**Oryza sativa Os03g0200500 – Os03g0200500 protein**

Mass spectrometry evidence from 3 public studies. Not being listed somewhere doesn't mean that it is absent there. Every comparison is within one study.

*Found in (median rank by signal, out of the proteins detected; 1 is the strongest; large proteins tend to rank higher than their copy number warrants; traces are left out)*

• leaf	#2400 of 5400 (2 studies, 340 to 4500)

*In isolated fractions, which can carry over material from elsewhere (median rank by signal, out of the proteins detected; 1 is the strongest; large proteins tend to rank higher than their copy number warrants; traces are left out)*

• leaf sheath, plasma membrane	#180 of 1900 (1 study)
• etiolated seedling, plasma membrane	#160 of 1500 (1 study)
• leaf, plasma membrane	#360 of 2000 (1 study)